**Akkermansia muciniphila Amuc_2136 (Beta-hexosaminidase Amuc_2136)**

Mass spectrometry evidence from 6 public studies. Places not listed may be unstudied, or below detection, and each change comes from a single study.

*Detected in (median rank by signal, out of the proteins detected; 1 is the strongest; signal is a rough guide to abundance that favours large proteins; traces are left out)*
  cultured cells	no. 180 of 1100 (4 studies, 30 to 260)
  feces (Mus musculus with Bacteroides caecimuris with Akkermansia muciniphila)	no. 880 of 3900 (1 study)

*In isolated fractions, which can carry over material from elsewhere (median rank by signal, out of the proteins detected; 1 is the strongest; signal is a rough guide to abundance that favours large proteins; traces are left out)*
  cultured cells, extracellular vesicles	no. 310 of 1400 (2 studies, 270 to 340)

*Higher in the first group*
  added Akkermansia muciniphila vs Bacteroides caecimuris alone, in Hsp60-deleted mice [feces of gnotobiotic mice colonized with Bacteroides caecimuris]: quantified only in Hsp60 deletion, +Akkermansia (n=6)